== Plasmodium falciparum Coatomer subunit beta, putative (PF3D7_1429800) [Q8ILG6] ==

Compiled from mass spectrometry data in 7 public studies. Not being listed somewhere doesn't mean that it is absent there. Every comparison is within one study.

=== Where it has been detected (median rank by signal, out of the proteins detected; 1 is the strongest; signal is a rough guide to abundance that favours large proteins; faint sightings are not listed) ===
- gametocytes: no. 710 of 4300 (1 study)
- cultured cells: no. 660 of 3500 (3 studies, 290 to 770)
- cultured cells (Plasmodium falciparum with Homo sapiens): no. 600 of 2500 (1 study)
- stage V gametocytes: no. 610 of 2300 (1 study)
- asexual blood stage (Plasmodium falciparum with Homo sapiens): no. 1200 of 5900 (1 study)

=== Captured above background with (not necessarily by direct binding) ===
- PfAP2-P-3HA pull-down vs control pull-down — anti-HA immunoprecipitates from Plasmodium falciparum DiCre clone II3 parasites in human erythrocytes at 16 h post-invasion — 2.2x (n=3)